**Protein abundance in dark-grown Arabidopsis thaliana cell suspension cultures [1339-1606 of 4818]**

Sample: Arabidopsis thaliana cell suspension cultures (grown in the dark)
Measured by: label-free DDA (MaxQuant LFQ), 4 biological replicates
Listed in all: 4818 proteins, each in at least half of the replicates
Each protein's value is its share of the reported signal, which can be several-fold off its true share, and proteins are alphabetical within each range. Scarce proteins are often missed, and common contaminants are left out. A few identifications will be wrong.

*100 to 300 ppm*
id,accession,description
AARE,Q84LM4,Acylamino-acid-releasing enzyme
ABC1,Q9SBB2,"Protein ABC transporter 1, mitochondrial"
ABCB25,Q9LVM1,"ABC transporter B family member 25, mitochondrial"
ABCF3,Q8H0V6,ABC transporter F family member 3
ACCT2,Q8S4Y1,Acetyl-CoA acetyltransferase 2
ACR12,Q9LZ23,ACT domain-containing protein ACR12
AIH,Q8GWW7,Agmatine deiminase
AKR2A,Q9SAR5,Ankyrin repeat domain-containing protein 2A
ARL8A,Q8VY57,ADP-ribosylation factor-like protein 8a
AT1G02080,AT1G02080,transcription regulator
AT1G35780,AT1G35780,N-lysine methyltransferase
At1g54220,Q5M729,"Dihydrolipoyllysine-residue acetyltransferase component 3 of pyruvate dehydrogenase complex, mitochondrial"
At1g77710,Q9CA23,Ubiquitin-fold modifier 1
AT1G78150,AT1G78150,N-lysine methyltransferase
At2g22230,AT2G22230,Thioesterase superfamily protein
At2g33845,AT2G33845,Nucleic acid-binding%2C OB-fold-like protein
AT2G34040,AT2G34040,Apoptosis inhibitory protein 5 (API5)
At2g38770,AT2G38770,P-loop containing nucleoside triphosphate hydrolases superfamily protein
At2g46900,AT2G46900,transcription factor-like protein
At3g51000,AT3G51000,alpha/beta-Hydrolases superfamily protein
At3g63000,Q9LYC2,NPL4-like protein 1
AT4G05400,AT4G05400,copper ion binding protein
AT4G15790,AT4G15790,uveal autoantigen with coiled-coil/ankyrin
AT4G17140.1,AT4G17140.1,pleckstrin homology (PH) domain-containing protein
At4g26870,Q8H104,"Aspartate--tRNA ligase 1, cytoplasmic"
At4g27450,AT4G27450,aluminum induced protein with YGL and LRDR motifs
AT5G10630,AT5G10630,Translation elongation factor EF1A/initiation factor IF2gamma family protein
At5g11330,AT5G11330,FAD/NAD(P)-binding oxidoreductase family protein
AT5G11720.1,AT5G11720.1,Glycosyl hydrolases family 31 protein
At5g15980,Q8LPF1,Small ribosomal subunit protein mS81 (rPPR8)
AT5G16660.2,AT5G16660.2,Low-density receptor-like protein
AT5G17000,AT5G17000,Zinc-binding dehydrogenase family protein
At5g53650,AT5G53650,ABC transporter A family protein
AT5G61510,AT5G61510,GroES-like zinc-binding alcohol dehydrogenase family protein
AT5G63620.1,AT5G63620.1,GroES-like zinc-binding alcohol dehydrogenase family protein
BCAT3,Q9M401,"Branched-chain-amino-acid aminotransferase 3, chloroplastic"
CAS1,P38605,Cycloartenol synthase
CLASP,Q8RWY6,CLIP-associated protein
CLPB4,Q8VYJ7,"Chaperone protein ClpB4, mitochondrial"
CML20,O82659,Probable calcium-binding protein CML20
COG1,Q9FFF3,Conserved oligomeric Golgi complex subunit 1
COX2,P93285,Cytochrome c oxidase subunit 2
CPN10-1,Q9M1C2,"10 kDa chaperonin 1, chloroplastic"
CPX1,Q9LR75,"Coproporphyrinogen-III oxidase 1, chloroplastic"
DEGP9,Q9FL12,Protease Do-like 9
DHDPS2,Q9FVC8,"4-hydroxy-tetrahydrodipicolinate synthase 2, chloroplastic"
E1-BETA-2,O64688,"Pyruvate dehydrogenase E1 component subunit beta-3, chloroplastic"
EIF2B,Q41969,Eukaryotic translation initiation factor 2 subunit beta
EIF4B2,Q9SAD7,Eukaryotic translation initiation factor 4B2
ERDJ2A,Q0WT48,DnaJ protein ERDJ2A
ERF1-1,Q39097,Eukaryotic peptide chain release factor subunit 1-1
ETFB,Q9LSW8,"Electron transfer flavoprotein subunit beta, mitochondrial"
FAH,Q8RW90,Fumarylacetoacetase
FAP1,Q9M1X2,Fatty-acid-binding protein 1
FIP1,Q9SE96,GEM-like protein 1
FTRC,Q9SJ89,"Ferredoxin-thioredoxin reductase catalytic chain, chloroplastic"
GB210,F4KHD8,Nuclear pore complex protein GP210
GID8,Q84WK5,Protein GID8 homolog
GLDP2,O80988,"Glycine dehydrogenase (decarboxylating) 2, mitochondrial"
GRXS12,Q8LBS4,"Monothiol glutaredoxin-S12, chloroplastic"
GSDA,Q94BU8,Guanosine deaminase
GSTU5,P46421,Glutathione S-transferase U5
HAT,Q9M2N5,Zinc finger BED domain-containing protein DAYSLEEPER
IMK2,Q9SCT4,Probably inactive leucine-rich repeat receptor-like protein kinase IMK2
IQD29,A0A1P8B0B7,Protein IQ-DOMAIN 29
KAT1,Q8LF48,"3-ketoacyl-CoA thiolase 1, peroxisomal"
LARP1A,Q940X9,La-related protein 1A
LOG8,Q84MC2,Cytokinin riboside 5'-monophosphate phosphoribohydrolase LOG8
MAGO,O23676,Protein mago nashi homolog
MCM4,Q0WVF5,DNA replication licensing factor MCM4
NSF,Q9M0Y8,Vesicle-fusing ATPase
NUCL2,Q1PEP5,Nucleolin 2
NUP155,F4HXV6,Nuclear pore complex protein NUP155
OEP61,B7ZWR6,Outer envelope protein 61
OEP64,Q9LVH5,"Outer envelope protein 64, chloroplastic"
ORRM2,Q9FIU6,"Organelle RRM domain-containing protein 2, mitochondrial"
OST1A,Q9SFX3,Dolichyl-diphosphooligosaccharide--protein glycosyltransferase subunit 1A
OVA6,Q9FYR6,"Proline--tRNA ligase, chloroplastic/mitochondrial"
PAP13,Q8S9M1,"Probable plastid-lipid-associated protein 13, chloroplastic"
PAP2,O49629,"Probable plastid-lipid-associated protein 2, chloroplastic"
PAP3,O82291,"Probable plastid-lipid-associated protein 3, chloroplastic"
PATL3,Q56Z59,Patellin-3
PATL6,Q9SCU1,Patellin-6
PECT1,Q9ZVI9,Ethanolamine-phosphate cytidylyltransferase
PKP3,Q93Z53,"Plastidial pyruvate kinase 3, chloroplastic"
PNM1,Q9FME4,Small ribosomal subunit protein mL104 (rPPR9)
PPR336,Q8LE47,Small ribosomal subunit protein mS86 (rPPR1)
PRF1,Q42449,Profilin-1
PRXQ,Q9LU86,"Peroxiredoxin Q, chloroplastic"
QPT,Q9ZU32,"Nicotinate-nucleotide pyrophosphorylase [carboxylating], chloroplastic"
RANGAP2,Q9M651,RAN GTPase-activating protein 2
RPL18B,P42791,Large ribosomal subunit protein eL18y
RPS11C,P42733,Small ribosomal subunit protein uS17x
RPS16B,Q9M8X9,Small ribosomal subunit protein uS9y
RRP5,F4J8K6,rRNA biogenesis protein RRP5
SEC3A/SEC3B,Q9SX85,Exocyst complex component SEC3A
SPDSYN2,O48661,Spermidine synthase 2
SRP-54C,P49967,Signal recognition particle subunit SRP54 3
STT3A,Q93ZY3,Dolichyl-diphosphooligosaccharide--protein glycosyltransferase subunit STT3A
TMK3,Q9SIT1,Receptor-like kinase TMK3
TRM112A,Q8LFJ5,Multifunctional methyltransferase subunit TRM112 homolog A
UGE1,Q42605,Bifunctional UDP-glucose 4-epimerase and UDP-xylose 4-epimerase 1
VSR4/VSR3,Q56ZQ3,Vacuolar-sorting receptor 4
WRKY1,Q9SI37,WRKY transcription factor 1

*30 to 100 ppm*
gene or accession,accession,protein
4CLL7,Q9M0X9,4-coumarate--CoA ligase-like 7
ABCI7,Q9LQK7,"Protein ABCI7, chloroplastic"
ACA8,Q9LF79,"Calcium-transporting ATPase 8, plasma membrane-type"
ACLA-3,O80526,ATP-citrate synthase alpha chain protein 3
AKR4C11,Q9M338,Aldo-keto reductase family 4 member C11
ALY1,Q8L773,THO complex subunit 4A
ALY4,Q6NQ72,THO complex subunit 4D
At1g07040,Q9LMJ7,"2-oxoadipate dioxygenase/decarboxylase, chloroplastic"
At1g15230,AT1G15230,Uncharacterized protein
At1g52740/H2AV/At2g38810/…,Q9C944,Probable histone H2A variant 3
At1g54690/At1g08880,Q9S9K7,Probable histone H2AXb
At1g58280,F4IBB2,Phosphoglycerate mutase-like protein 2
At1g72170,AT1G72170,MICOS complex subunit%2C putative (DUF543)
At2g03230,AT2G03230,GCK domain-containing protein
AT2G20940,AT2G20940,transmembrane protein%2C putative (DUF1279)
At2g23090,O64818,Uncharacterized protein At2g23090
At2g23930,O82221,Probable small nuclear ribonucleoprotein G
At2g31725,AT2G31725,FAM136A-like protein (DUF842)
At2g35790,AT2G35790,transmembrane protein
At2g40730,AT2G40730,kinase family with ARM repeat domain-containing protein
AT2G47640,AT2G47640,Small nuclear ribonucleoprotein family protein
At3g17160,AT3G17160,At3g17160
AT3G25150,AT3G25150,Nuclear transport factor 2 (NTF2) family protein with RNA binding (RRM-RBD-RNP motifs) domain-containing protein
AT3G26380,AT3G26380,Melibiase family protein
At3g26720,P94078,Alpha-mannosidase At3g26720
AT3G47000,AT3G47000,Glycosyl hydrolase family protein
At3g53970,Q9M330,Probable proteasome inhibitor
AT3G53990.1,AT3G53990.1,Adenine nucleotide alpha hydrolases-like superfamily protein
AT3G62010,AT3G62010,metal ion-binding protein
At3g62310,Q9LZQ9,Probable pre-mRNA-splicing factor ATP-dependent RNA helicase DEAH2
AT3G62810,AT3G62810,complex 1 family protein / LVR family protein
AT4G18905,AT4G18905,Transducin/WD40 repeat-like superfamily protein
AT4G22010.1,AT4G22010.1,SKU5 similar 4
AT4G23620,AT4G23620,Ribosomal protein L25/Gln-tRNA synthetase%2C anti-codon-binding domain-containing protein
At4g26910,Q8H107,"Dihydrolipoyllysine-residue succinyltransferase component of 2-oxoglutarate dehydrogenase complex 2, mitochondrial"
At4g29120,Q9SZE1,"Probable 3-hydroxyisobutyrate dehydrogenase-like 1, mitochondrial"
AT4G38220,AT4G38220,Peptidase M20/M25/M40 family protein
At5g08530,Q9FNN5,"NADH dehydrogenase [ubiquinone] flavoprotein 1, mitochondrial"
AT5G08540.1,AT5G08540.1,ribosomal RNA small subunit methyltransferase J
AT5G08580.2,AT5G08580.2,Calcium-binding EF hand family protein
AT5G10330.8,AT5G10330.8,histidinol phosphate aminotransferase 1
At5g11560,AT5G11560,catalytics
At5g15810,Q9LFU5,tRNA (guanine(26)-N(2))-dimethyltransferase 1
AT5G16120,AT5G16120,alpha/beta-Hydrolases superfamily protein
AT5G16260.1,AT5G16260.1,RNA binding (RRM/RBD/RNP motifs) family protein
At5g16930,AT5G16930,AAA-type ATPase family protein
AT5G17530,AT5G17530,phosphoglucosamine mutase family protein
AT5G21105,AT5G21105,Plant L-ascorbate oxidase
At5g22880,Q9FFC0,Histone H2B.10
At5g25070,AT5G25070,neurofilament light protein
At5g49555,AT5G49555,FAD/NAD(P)-binding oxidoreductase family protein
AT5G64250,AT5G64250,Aldolase-type TIM barrel family protein
AT5G66860.1,AT5G66860.1,Ribosomal protein L25/Gln-tRNA synthetase%2C anti-codon-binding domain-containing protein
AXR1,P42744,NEDD8-activating enzyme E1 regulatory subunit AXR1
AXR4,Q9FZ33,Protein AUXIN RESPONSE 4
BETAA-AD,Q9LDK9,Beta-adaptin-like protein A
CATHB3,Q94K85,Cathepsin B-like protease 3
CB5-A,Q9FDW8,Cytochrome b5 isoform A
CBSCBS2,Q9CAR3,SNF1-related protein kinase regulatory subunit gamma-1-like
CCH,O82089,Copper transport protein CCH
CGS1,P55217,"Cystathionine gamma-synthase 1, chloroplastic"
CHY1,Q9LKJ1,3-hydroxyisobutyryl-CoA hydrolase 1
CLPP4,Q94B60,"ATP-dependent Clp protease proteolytic subunit 4, chloroplastic"
CLPP5,Q9S834,"ATP-dependent Clp protease proteolytic subunit 5, chloroplastic"
CLPR4,Q8LB10,"ATP-dependent Clp protease proteolytic subunit-related protein 4, chloroplastic"
COG5,Q9C9V9,Conserved oligomeric Golgi complex subunit 5
COG7,Q9FGN0,Conserved oligomeric Golgi complex subunit 7
COR47,P31168,Dehydrin COR47
COX5B-1,Q9LW15,"Cytochrome c oxidase subunit 5b-1, mitochondrial"
COX6A,Q9T070,"Cytochrome c oxidase subunit 6a, mitochondrial"
CP31A,Q04836,"31 kDa ribonucleoprotein, chloroplastic"
CSN7,Q94JU3,COP9 signalosome complex subunit 7
CYP20-1,Q9SP02,Peptidyl-prolyl cis-trans isomerase CYP20-1
CYTC-2,Q9T0G2,Cytochrome c-2
DCP5,Q9C658,Protein decapping 5
DHS1,P29976,"Phospho-2-dehydro-3-deoxyheptonate aldolase 1, chloroplastic"
DJ1B,Q9MAH3,Protein DJ-1 homolog B
DRP3A,Q8S944,Dynamin-related protein 3A
DSK2A,Q9SII9,Ubiquitin domain-containing protein DSK2a
EIF4E1,O23252,Eukaryotic translation initiation factor 4E-1
EXA1,Q9FMM3,Protein ESSENTIAL FOR POTEXVIRUS ACCUMULATION 1
FKBP65,Q9FJL3,Peptidyl-prolyl cis-trans isomerase FKBP65
FPS1,Q09152,"Farnesyl pyrophosphate synthase 1, mitochondrial"
FTSH2,O80860,"ATP-dependent zinc metalloprotease FTSH 2, chloroplastic"
FTSH4,O80983,"ATP-dependent zinc metalloprotease FTSH 4, mitochondrial"
GAMMA-ADR,Q84K16,AP-1 complex subunit gamma-1
GAPA1,P25856,"Glyceraldehyde-3-phosphate dehydrogenase GAPA1, chloroplastic"
GSA1,P42799,"Glutamate-1-semialdehyde 2,1-aminomutase 1, chloroplastic"
GSTF6,P42760,Glutathione S-transferase F6
GSTU6,Q9ZW26,Glutathione S-transferase U6
GYRBM,Q94BZ7,"DNA gyrase subunit B, mitochondrial"
HEMC,Q43316,"Porphobilinogen deaminase, chloroplastic"
HEXO1,A7WM73,Beta-hexosaminidase 1
HP30-2,Q9FLT9,Chloroplastic import inner membrane translocase subunit HP30-2
HPR,Q9C9W5,"Glycerate dehydrogenase HPR, peroxisomal"
IDH2,P93032,"Isocitrate dehydrogenase [NAD] regulatory subunit 2, mitochondrial"
IMPDH,P47996,Inosine-5'-monophosphate dehydrogenase 1
IMPL1,Q94F00,"Phosphatase IMPL1, chloroplastic"
IPK2a,Q9LY23,Inositol polyphosphate multikinase alpha
KAS2,Q9C9P4,"3-oxoacyl-[acyl-carrier-protein] synthase II, chloroplastic"
LFNR1,Q9FKW6,"Ferredoxin--NADP reductase, leaf isozyme 1, chloroplastic"
MIC60,Q9ASV5,"MICOS complex subunit MIC60, mitochondrial"
MORF1,O49429,"Multiple organellar RNA editing factor 1, mitochondrial"
MS2,Q9SRV5,5-methyltetrahydropteroyltriglutamate--homocysteine methyltransferase 2
MTX1,O64471,Mitochondrial outer membrane import complex protein METAXIN
NAA10,Q9FKI4,N-terminal acetyltransferase A complex catalytic subunit NAA10
NAD7,P93306,NADH dehydrogenase [ubiquinone] iron-sulfur protein 2
NAGK,Q9SCL7,"Acetylglutamate kinase, chloroplastic"
NAP1;3,Q94K07,Nucleosome assembly protein 1;3
NAPRT1,Q8RWM2,Nicotinate phosphoribosyltransferase 1
NRPB3,Q39211,"DNA-directed RNA polymerases II, IV and V subunit 3"
NUDT1,Q9CA40,Nudix hydrolase 1
OVA9,Q8W4F3,"Glutamine--tRNA ligase, cytoplasmic"
PAP1,O81439,"Probable plastid-lipid-associated protein 1, chloroplastic"
PDF1A,Q9FV53,"Peptide deformylase 1A, chloroplastic/mitochondrial"
PFP-ALPHA1,Q9SYP2,Pyrophosphate--fructose 6-phosphate 1-phosphotransferase subunit alpha 1
PGM,Q8GY96,Phosphoglycerate mutase-like protein
PHB4,Q9LK25,"Prohibitin-4, mitochondrial"
PMD1,Q9LXR8,Peroxisomal and mitochondrial division factor 1
PME18,Q1JPL7,Pectinesterase/pectinesterase inhibitor 18
PNP2,Q9S7G6,"Polyribonucleotide nucleotidyltransferase 2, mitochondrial"
PPA5,O82597,Soluble inorganic pyrophosphatase 5
PPD5,P82715,"PsbP domain-containing protein 5, chloroplastic"
PPOX1,P55826,"Protoporphyrinogen oxidase 1, chloroplastic"
PRP19A,Q94BR4,Pre-mRNA-processing factor 19 homolog 1
PSBQ1,Q9XFT3,"Oxygen-evolving enhancer protein 3-1, chloroplastic"
PUR2,P52420,"Phosphoribosylamine--glycine ligase, chloroplastic"
PUX1,Q9LK22,Plant UBX domain-containing protein 1
RABB1C,P92963,Ras-related protein RABB1c
RABG3A,Q948K8,Ras-related protein RABG3a
RGTA1,Q8VYB7,Geranylgeranyl transferase type-2 subunit alpha 1
RH3,Q8L7S8,"DEAD-box ATP-dependent RNA helicase 3, chloroplastic"
RPL17A,Q93VI3,Large ribosomal subunit protein uL22z
RPL18AD/RPL18A1,Q8L7K0,Large ribosomal subunit protein eL20w
RPL34A,Q42351,Large ribosomal subunit protein eL34z
RPS3C,Q9FJA6,Small ribosomal subunit protein uS3x
RPS9C,Q9FLF0,Small ribosomal subunit protein uS4y
RRF,Q9M1X0,"Ribosome-recycling factor, chloroplastic"
RRP44A,Q9SHL7,Exosome complex exonuclease RRP44 homolog A
SAC7,Q9C5G5,Phosphoinositide phosphatase SAC7
SAE2,Q9SJT1,SUMO-activating enzyme subunit 2
SAR1B,Q01474,Small COPII coat GTPase SAR1B
SNX1,Q9FG38,Sorting nexin 1
SSRP1,Q05153,FACT complex subunit SSRP1
STIC2,O82230,"Nucleoid-associated protein At2g24020, chloroplastic"
TFCA,O04350,Tubulin-folding cofactor A
TFCB,Q67Z52,Tubulin-folding cofactor B
TIC21,Q9SHU7,"Protein TIC 21, chloroplastic"
TIF3B1,Q9C5Z1,Eukaryotic translation initiation factor 3 subunit B
TMK4,Q9LK43,Receptor-like kinase TMK4
TMN8,F4KIB2,Transmembrane 9 superfamily member 8
U2A',P43333,U2 small nuclear ribonucleoprotein A'
UBC13,Q42541,Ubiquitin-conjugating enzyme E2 13
UBC27,Q9FI61,Ubiquitin-conjugating enzyme E2 27
UEV1D,Q9SVD7,Ubiquitin-conjugating enzyme E2 variant 1D
UGT92A1,Q9LXV0,UDP-glycosyltransferase 92A1
UPF1,Q9FJR0,Regulator of nonsense transcripts 1 homolog
UPP,Q9M336,"Uracil phosphoribosyltransferase, chloroplastic"
VCR,Q9LTT9,Varicose-related protein
VDAC4,Q9FKM2,Mitochondrial outer membrane protein porin 4
VPS32.1,O82197,Vacuolar protein sorting-associated protein 32 homolog 1
VSR1,P93026,Vacuolar-sorting receptor 1
VTE3,Q9LY74,"2-methyl-6-phytyl-1,4-hydroquinone methyltransferase, chloroplastic"
VTI11,Q9SEL6,Vesicle transport v-SNARE 11